## PA 38:3

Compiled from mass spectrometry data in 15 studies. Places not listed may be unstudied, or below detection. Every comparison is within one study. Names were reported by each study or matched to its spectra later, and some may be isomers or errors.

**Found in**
- sciatic nerve (Mus musculus); 3 studies
- kidney (Mus musculus); 2 studies
- blood plasma (Homo sapiens); 1 study
- liver (Homo sapiens); 1 study
- brain organoids (Homo sapiens); 1 study
- adipose stem cells (Homo sapiens); 1 study
- retina (Mus musculus); 1 study
- blood plasma (Mus musculus); 1 study
- dorsal root ganglion (Mus musculus); 1 study
- cerebral cortex (Mus musculus); 1 study
- RAW264.7 cells (Mus musculus); 1 study
- entorhinal cortex (Mus musculus); 1 study
- primary visual cortex (Mus musculus); 1 study
- cortical neurons (Mus musculus); 1 study
- CH12 cells (Mus musculus); 1 study
- liver (Mus musculus); 1 study
- brain (Mus musculus); 1 study
- spinal cord (Mus musculus); 1 study
- Neuro2A cells (Mus musculus); 1 study

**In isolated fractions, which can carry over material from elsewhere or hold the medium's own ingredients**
- RAW264.7 cells, dense microsomes (Mus musculus); 1 study
- RAW264.7 cells, mitochondria (Mus musculus); 1 study
- RAW264.7 cells, nucleus (Mus musculus); 1 study
- RAW264.7 cells, plasma membrane (Mus musculus); 1 study

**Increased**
- kidney of mice; db/db diabetic vs db/m control: 2.1× (n=5)

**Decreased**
- brain of Plp1-iCKO-Myrf mice; Cre-positive (Myrf loss) vs Cre-negative, 12 weeks after tamoxifen: 1.9× (n=5)
- liver of adult male C57BL/6JRcc mice; high-fat diet vs control diet after lactation, control diet from mother and during lactation: 1.6× (n=3)
- spinal cord of Plp1-iCKO-Myrf mice; Cre-positive (Myrf loss) vs Cre-negative, 12 weeks after tamoxifen: 5× (n=5)